# ogt, Methylated-DNA--protein-cysteine methyltransferase, constitutive in Bacillus subtilis

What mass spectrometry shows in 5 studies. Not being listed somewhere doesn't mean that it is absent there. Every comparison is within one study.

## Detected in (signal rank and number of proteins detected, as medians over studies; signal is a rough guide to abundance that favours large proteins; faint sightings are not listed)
• spores [rank 960 of 1800 (1 study)]
• cultured cells [rank 1100 of 1900 (2 studies, 820 to 1400)]
• pellicle biofilm [rank 1600 of 2500 (1 study)]

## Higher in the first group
• 3% ethanol (60 min) vs untreated — Bacillus subtilis PY79 wild-type cells — 2× (n=3)
• 3% ethanol (60 min) vs untreated, in rsbRA/rsbS stop-codon strain — Bacillus subtilis PY79 cells with stop codons in rsbRA and rsbS and deletion of other stressosome components — 1.9× (n=3)
• transition phase vs late exponential phase, wild type — Bacillus subtilis 168 cells grown in LB — 1.6× (n=4)